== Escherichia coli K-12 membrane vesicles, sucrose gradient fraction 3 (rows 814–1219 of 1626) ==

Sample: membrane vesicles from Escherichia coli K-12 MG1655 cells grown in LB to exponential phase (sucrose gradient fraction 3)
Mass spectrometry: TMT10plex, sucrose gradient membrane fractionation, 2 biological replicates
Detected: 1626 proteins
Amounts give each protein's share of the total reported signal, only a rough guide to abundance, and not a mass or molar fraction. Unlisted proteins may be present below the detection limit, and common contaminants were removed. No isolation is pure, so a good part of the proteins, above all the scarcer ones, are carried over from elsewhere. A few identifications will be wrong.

gene,protein_id,abundance (ppm),detected_in,usual_location
actP,P32705,200,2/2,cell inner membrane
tdcA,P0ACQ7,200,2/2,
glnG,P0AFB8,190,2/2,cytoplasm
sbcC,P13458,190,2/2,
yfdC,P37327,190,2/2,cell inner membrane
bfr,P0ABD3,190,2/2,
garP,P0AA80,190,1/2,cell inner membrane
sucC,P0A836,190,2/2,
clsC,P75919,190,2/2,
dnaG,P0ABS5,190,2/2,
nikB,P33591,190,2/2,cell inner membrane
hisB,P06987,190,2/2,cytoplasm
pflA,P0A9N4,190,2/2,cytoplasm
rlmI,P75876,190,2/2,cytoplasm
dlsT,P42628,190,2/2,cell inner membrane
ykgF,P77536,190,2/2,
lplT,P39196,190,2/2,cell inner membrane
uvrY,P0AED5,180,2/2,cytoplasm
rpsS,P0A7U3,180,2/2,
ynbB,P76091,180,2/2,cell membrane
ybaT,P77400,180,2/2,cell inner membrane
rlhA,P76104,180,2/2,
yhjV,P37660,180,2/2,cell inner membrane
kch,P31069,180,2/2,cell inner membrane
alsA,P32721,180,2/2,cell inner membrane
preT,P76440,180,2/2,
cpxR,P0AE88,180,2/2,cytoplasm
moaA,P30745,180,2/2,
yhiM,P37630,180,2/2,cell inner membrane
srlD,P05707,180,2/2,
hupA,P0ACF0,180,2/2,cytoplasm and nucleoid
chbC,P17334,180,2/2,cell inner membrane
yejE,P33915,170,2/2,cell inner membrane
yccF,P0AB12,170,2/2,cell inner membrane
tgt,P0A847,170,2/2,
epd,P0A9B6,170,2/2,cytoplasm
yciB,P0A710,170,2/2,cell inner membrane
yheT,P45524,170,2/2,
bglX,P33363,170,2/2,periplasm
yebO,P64499,170,2/2,cell membrane
folC,P08192,170,2/2,
mntP,P76264,170,2/2,cell inner membrane
fecB,P15028,170,2/2,periplasm
gsiC,P75798,170,2/2,cell inner membrane
ydhK,P76186,170,2/2,cell membrane
lrp,P0ACJ0,170,2/2,
tcyL,P0AFT2,170,2/2,cell inner membrane
btuD,P06611,170,2/2,cell inner membrane
pbpG,P0AFI5,170,2/2,periplasm
cra,P0ACP1,170,2/2,
pepB,P37095,170,2/2,cytoplasm
hyaB,P0ACD8,170,2/2,cell membrane
artQ,P0AE34,170,2/2,cell inner membrane
avtA,P09053,170,2/2,cytoplasm
shiA,P76350,160,2/2,cell inner membrane
fadB,P21177,160,2/2,
yfbV,P0A8D9,160,2/2,cell inner membrane
glgP,P0AC86,160,2/2,
ykgG,P77433,160,2/2,
ygfX,Q46824,160,2/2,cell inner membrane
glmU,P0ACC7,160,2/2,cytoplasm
uvrD,P03018,160,2/2,
fabH,P0A6R0,160,2/2,cytoplasm
zupT,P0A8H3,160,2/2,cell inner membrane
hisG,P60757,160,2/2,cytoplasm
preA,P25889,160,2/2,
pheS,P08312,160,2/2,cytoplasm
slt,P0AGC3,160,2/2,periplasm
yhaH,P64590,160,2/2,cell inner membrane
rlmE,P0C0R7,160,2/2,cytoplasm
yncE,P76116,160,2/2,
narQ,P27896,160,2/2,cell inner membrane
nikC,P0AFA9,160,2/2,cell inner membrane
tyrP,P0AAD4,160,2/2,cell inner membrane
treC,P28904,160,2/2,cytoplasm
nfrB,P0AFA5,160,2/2,cell inner membrane
wbbH,P37748,160,2/2,cell inner membrane
gltJ,P0AER3,150,2/2,cell inner membrane
rsmC,P39406,150,2/2,cytoplasm
glpB,P13033,150,2/2,cell inner membrane
rfbD,P37760,150,2/2,
ybaK,P0AAR3,150,2/2,cytoplasm
fliP,P0AC05,150,2/2,cell inner membrane and bacterial flagellum basal body
yceB,P0AB26,150,2/2,cell membrane
yhjD,P37642,150,2/2,cell inner membrane
guaC,P60560,150,2/2,
ilvA,P04968,150,2/2,
recF,P0A7H0,150,2/2,cytoplasm
yqjK,Q47710,150,2/2,
metH,P13009,150,2/2,
ymfE,P75968,150,2/2,cell membrane
rsmH,P60390,150,2/2,cytoplasm
fabF,P0AAI5,150,2/2,
yibH,P0AFV0,150,2/2,cell inner membrane
rsmG,P0A6U5,150,2/2,cytoplasm
fadR,P0A8V6,150,2/2,cytoplasm
ygjR,P42599,150,2/2,
zapD,P36680,150,2/2,cytoplasm
ybjJ,P75810,150,2/2,cell inner membrane
birA,P06709,150,2/2,
ibpA,P0C054,150,2/2,cytoplasm
mlaC,P0ADV7,150,2/2,periplasm
fbaB,P0A991,150,2/2,cytoplasm
aldA,P25553,150,2/2,
yobD,P67601,150,2/2,cell inner membrane
yfcJ,P77549,150,2/2,cell inner membrane
yobH,Q2MB16,150,2/2,
yicN,P0ADL3,150,2/2,
ybbJ,P0AAS3,150,2/2,cell inner membrane
rlmJ,P37634,140,2/2,
nadC,P30011,140,2/2,
fepC,P23878,140,2/2,cell inner membrane
cyoE,P0AEA5,140,2/2,cell inner membrane
rfbB,P37759,140,2/2,
nrdD,P28903,140,2/2,
infA,P69222,140,2/2,cytoplasm
efp,P0A6N4,140,2/2,cytoplasm
panC,P31663,140,2/2,cytoplasm
pqiA,P0AFL9,140,2/2,cell inner membrane
csiE,P54901,140,2/2,
deoD,P0ABP8,140,2/2,
dhaM,P37349,140,2/2,
kdgR,P76268,140,2/2,cytoplasm
yraQ,P45468,140,2/2,cell membrane
rlmG,P42596,140,2/2,cytoplasm
cycA,P0AAE0,140,2/2,cell inner membrane
gpmB,P0A7A2,140,2/2,
fetA,P77279,140,2/2,cell inner membrane
artM,P0AE30,140,2/2,cell inner membrane
viaA,P0ADN0,140,2/2,cytoplasm and cell inner membrane
yfcA,P0AD30,140,2/2,cell inner membrane
murI,P22634,140,2/2,
tdcG,P42630,140,2/2,
fabY,P0ADQ2,140,2/2,
rob,P0ACI0,130,2/2,
ppiB,P23869,130,2/2,cytoplasm
rimJ,P0A948,130,2/2,cytoplasm
hda,P69931,130,2/2,cell inner membrane
narL,P0AF28,130,2/2,
mutL,P23367,130,2/2,
nupG,P0AFF4,130,2/2,cell inner membrane
rluF,P32684,130,2/2,
yegT,P76417,130,2/2,cell inner membrane
rnlA,P52129,130,2/2,cytoplasm
csqR,P32144,130,2/2,
yfaY,P77808,130,2/2,
dapD,P0A9D8,130,2/2,cytoplasm
lpxA,P0A722,130,2/2,cytoplasm
lldP,P33231,130,2/2,cell inner membrane
ccmC,P0ABM1,130,2/2,cell inner membrane
lpxC,P0A725,130,2/2,
yqhC,Q46855,130,2/2,
poxB,P07003,130,2/2,cell inner membrane
sstT,P0AGE4,130,2/2,cell inner membrane
pheP,P24207,130,2/2,cell inner membrane
cysK,P0ABK5,130,2/2,
pbpC,P76577,130,2/2,cell inner membrane
glnL,P0AFB5,130,2/2,cytoplasm
speG,P0A951,130,2/2,cytoplasm
rarA,P0AAZ4,130,2/2,
nrfA,P0ABK9,130,2/2,periplasm
napC,P0ABL5,130,2/2,cell inner membrane
ydeN,P77318,130,2/2,
btsR,P0AFT5,130,2/2,
murA,P0A749,130,2/2,cytoplasm
glrR,P0AFU4,130,2/2,cytoplasm
napH,P33934,130,2/2,cell inner membrane
atoS,Q06067,130,2/2,cell inner membrane
nuoE,P0AFD1,130,2/2,
tdh,P07913,130,2/2,cytoplasm
rstA,P52108,120,2/2,cytoplasm
yehR,P33354,120,2/2,cell membrane
ubiD,P0AAB4,120,2/2,cell membrane
ybjQ,P0A8C1,120,2/2,
pth,P0A7D1,120,2/2,cytoplasm
rnpA,P0A7Y8,120,2/2,
ynfF,P77783,120,2/2,cell membrane
yeiS,P64536,120,2/2,membrane
elyC,P0AB01,120,2/2,cell inner membrane
exuT,P0AA78,120,2/2,cell inner membrane
ycbJ,P0AB03,120,2/2,
hupB,P0ACF4,120,2/2,
dinG,P27296,120,2/2,
mrr,P24202,120,2/2,
recJ,P21893,120,2/2,
ydcT,P77795,120,2/2,
ruvB,P0A812,120,2/2,cytoplasm
lpxD,P21645,120,2/2,
emrD,P31442,120,2/2,cell inner membrane
aroK,P0A6D7,120,2/2,cytoplasm
fliM,P06974,120,2/2,cell inner membrane and bacterial flagellum basal body
zapE,P64612,120,2/2,cytoplasm
fabR,P0ACU5,120,2/2,cytoplasm
glyA,P0A825,120,2/2,cytoplasm
mprA,P0ACR9,120,2/2,
rpmF,P0A7N4,120,2/2,
ihfA,P0A6X7,120,2/2,cytoplasm and nucleoid
fsr,P52067,120,2/2,cell inner membrane
dppA,P23847,120,2/2,periplasm
dusA,P32695,120,2/2,
modF,P31060,120,2/2,cell inner membrane
kdpB,P03960,120,2/2,cell inner membrane
cysA,P16676,120,2/2,cell inner membrane
topB,P14294,120,2/2,
ilvH,P00894,120,2/2,
yjeM,P39282,120,2/2,cell inner membrane
yciA,P0A8Z0,110,2/2,
intA,P32053,110,2/2,
pckA,P22259,110,2/2,cytoplasm
livF,P22731,110,2/2,
cysS,P21888,110,2/2,cytoplasm
yraR,P45469,110,2/2,
yhiD,P0AFV2,110,2/2,cell inner membrane
thyA,P0A884,110,2/2,cytoplasm
pfkA,P0A796,110,2/2,cytoplasm
dhaL,P76014,110,2/2,cytoplasm
ybhS,P0AFQ2,110,2/2,cell inner membrane
yjhU,P39356,110,2/2,
nanX,P39352,110,2/2,cell inner membrane
ptrA,P05458,110,2/2,periplasm
yhbY,P0AGK4,110,2/2,cytoplasm
ygdQ,P67127,110,2/2,cell inner membrane
yjcH,P0AF54,110,2/2,cell inner membrane
fliI,P52612,110,2/2,cytoplasm
argS,P11875,110,2/2,cytoplasm
ubiK,Q46868,110,2/2,cytoplasm
murE,P22188,110,2/2,cytoplasm
ihfB,P0A6Y1,110,2/2,cytoplasm
kdgK,P37647,110,2/2,
nagB,P0A759,110,2/2,
malG,P68183,110,2/2,cell inner membrane
livG,P0A9S7,110,2/2,
rsxB,P77223,110,2/2,cell inner membrane
cusR,P0ACZ8,110,2/2,cytoplasm
amiA,P36548,110,2/2,periplasm
rlmF,P75782,110,2/2,cytoplasm
mppA,P77348,100,2/2,periplasm
fumC,P05042,100,2/2,cytoplasm
ubiU,P45527,100,2/2,
acuI,P26646,100,2/2,cytoplasm
ansB,P00805,100,2/2,periplasm
insL1,P0CF91,100,2/2,
yhjX,P37662,100,1/2,cell inner membrane
slmA,P0C093,100,2/2,cytoplasm and nucleoid
holA,P28630,100,2/2,
ydcD,P31991,100,2/2,
aspC,P00509,100,2/2,cytoplasm
kbl,P0AB77,100,2/2,
atpI,P0ABC0,100,2/2,cell inner membrane
oxyR,P0ACQ4,100,2/2,
aldB,P37685,100,2/2,
nrfC,P0AAK7,100,1/2,
narY,P19318,100,2/2,cell membrane
uvrC,P0A8G0,100,2/2,cytoplasm
ampH,P0AD70,100,2/2,cell inner membrane
fhuD,P07822,100,2/2,periplasm
araH,P0AE26,100,2/2,cell inner membrane
ppsR,P0A8A4,100,2/2,
tar,P07017,100,2/2,cell inner membrane
ubiG,P17993,100,2/2,cytoplasm
yeiB,P25747,100,2/2,cell membrane
yhhW,P46852,100,2/2,
ybhR,P0AFP9,100,2/2,cell inner membrane
yhaJ,P67660,99,2/2,
yicC,P23839,99,2/2,
glpG,P09391,99,2/2,cell inner membrane
modB,P0AF01,99,2/2,cell inner membrane
udp,P12758,99,2/2,cytoplasm
folE,P0A6T5,99,2/2,
rffH,P61887,99,2/2,
lsrR,P76141,98,2/2,cytoplasm
ybhP,P0AAW1,98,2/2,
gsiD,P75799,98,2/2,cell inner membrane
gss,P0AES0,97,2/2,
fis,P0A6R3,97,2/2,cytoplasm and nucleoid
dsbA,P0AEG4,97,2/2,periplasm
yjiA,P24203,97,2/2,
aroB,P07639,96,2/2,cytoplasm
cysN,P23845,96,2/2,
abpA,P52127,96,2/2,
yjjU,P39407,96,2/2,
dgcE,P38097,95,2/2,cell inner membrane
darP,P0A8X0,95,2/2,cytoplasm
yfeH,P39836,95,2/2,
gpr,Q46851,94,2/2,
yadS,P0AFP0,94,2/2,cell inner membrane
nikA,P33590,94,2/2,periplasm
kdsA,P0A715,93,2/2,cytoplasm
prfA,P0A7I0,93,2/2,cytoplasm
rna,P21338,92,2/2,periplasm and cytoplasm
xerC,P0A8P6,92,2/2,cytoplasm
hemW,P52062,91,2/2,cytoplasm
iscR,P0AGK8,91,2/2,
acpP,P0A6A8,91,2/2,cytoplasm
ade,P31441,90,2/2,
yeeZ,P0AD12,90,2/2,
frsA,P04335,90,2/2,
minC,P18196,90,2/2,
hypD,P24192,89,2/2,
yebQ,P76269,89,2/2,cell inner membrane
grpE,P09372,89,2/2,cytoplasm
engB,P0A6P7,89,2/2,
tktA,P27302,88,2/2,
panZ,P37613,88,2/2,
alaC,P77434,88,2/2,cytoplasm
wbbL,P36667,88,2/2,
lacZ,P00722,88,2/2,
yhhJ,P0AGH1,87,2/2,cell inner membrane
prlC,P27298,87,2/2,
purM,P08178,87,2/2,cytoplasm
yibL,P0ADK8,87,2/2,cytoplasm
rsxD,P76182,86,2/2,cell inner membrane
ubiF,P75728,86,2/2,cytoplasm
pepN,P04825,85,2/2,cell inner membrane
cyoC,P0ABJ3,85,2/2,cell inner membrane
recD,P04993,85,2/2,
ssb,P0AGE0,85,2/2,
hcaT,Q47142,85,2/2,cell inner membrane
tsaB,P76256,84,2/2,cytoplasm
torS,P39453,83,2/2,cell inner membrane
yjjX,P39411,83,2/2,
gfcD,P75882,82,2/2,cell membrane
phoP,P23836,82,2/2,cytoplasm
hyaA,P69739,82,2/2,cell inner membrane
holB,P28631,81,2/2,
thiD,P76422,81,2/2,
rsmA,P06992,81,2/2,cytoplasm
ynjA,P76222,81,2/2,
ynfE,P77374,81,2/2,cell membrane
amiB,P26365,81,2/2,periplasm
dmlR,P76250,81,2/2,
yggT,P64564,80,2/2,cell membrane
yecN,P64515,80,2/2,cell inner membrane
sieB,P38392,80,2/2,cell inner membrane
yqeB,Q46808,80,2/2,
pepD,P15288,79,2/2,
aat,P0A8P1,79,2/2,cytoplasm
minE,P0A734,79,2/2,
uhpB,P09835,79,2/2,cell inner membrane
mug,P0A9H1,79,2/2,cytoplasm
nikE,P33594,79,2/2,cell inner membrane
gsk,P0AEW6,78,2/2,
corC,P0AE78,78,2/2,
sodA,P00448,78,2/2,
yafS,P75672,78,2/2,
gnsB,P77695,78,2/2,
argO,P11667,78,2/2,cell inner membrane
ybhA,P21829,78,2/2,
yaaA,P0A8I3,78,1/2,cytoplasm
ymiA,P0CB62,78,2/2,cell inner membrane
gltA,P0ABH7,78,2/2,
mnmA,P25745,78,2/2,cytoplasm
mpl,P37773,77,2/2,secreted
baeR,P69228,77,2/2,cytoplasm
adiC,P60061,77,2/2,cell inner membrane
rsxA,P0A766,77,2/2,cell inner membrane
rfbX,P37746,77,2/2,cell inner membrane
lsrA,P77257,76,2/2,cell inner membrane
waaB,P27127,76,2/2,
rlmH,P0A8I8,75,2/2,cytoplasm
proC,P0A9L8,75,2/2,cytoplasm
prmB,P39199,75,2/2,
menB,P0ABU0,75,2/2,
yafK,P0AA99,74,2/2,
yjiK,P39382,74,2/2,cell membrane
rdgC,P36767,74,2/2,cytoplasm and nucleoid
patZ,P76594,74,2/2,
miaA,P16384,74,2/2,
fecC,P15030,73,2/2,cell inner membrane
purT,P33221,73,2/2,
rsuA,P0AA43,73,2/2,
yegD,P36928,73,2/2,
ribD,P25539,73,2/2,
yghB,P0AA60,73,2/2,cell inner membrane
ahpF,P35340,72,2/2,
pgpB,P0A924,72,2/2,cell inner membrane and cell outer membrane
yebE,P33218,72,2/2,cell inner membrane
norR,P37013,72,2/2,
ydhQ,P77552,72,2/2,
rlmM,P0ADR6,71,2/2,cytoplasm
radD,P33919,71,2/2,
raiA,P0AD49,71,2/2,
serS,P0A8L1,71,2/2,cytoplasm
appY,P05052,71,2/2,
amiC,P63883,71,2/2,periplasm
lsrD,P0AFS1,70,2/2,cell inner membrane
ykgH,P77180,70,2/2,cell membrane
entS,P24077,70,2/2,cell inner membrane
yffR,P76549,70,2/2,
garD,P39829,68,2/2,
frmA,P25437,68,2/2,cytoplasm
tyrB,P04693,68,2/2,cytoplasm
hprR,P76340,67,2/2,cytoplasm
arnC,P77757,67,2/2,cell inner membrane
argP,P0A8S1,67,2/2,
ugpQ,P10908,67,2/2,cytoplasm
ybjD,P75828,67,2/2,
slyD,P0A9K9,67,2/2,cytoplasm
dsbG,P77202,67,2/2,periplasm
ubiT,P64599,67,2/2,
menF,P38051,67,2/2,
rsmB,P36929,67,2/2,cytoplasm
ybgI,P0AFP6,66,2/2,
lplA,P32099,66,2/2,cytoplasm
rng,P0A9J0,66,2/2,cytoplasm and cell inner membrane
yjjJ,P39410,66,2/2,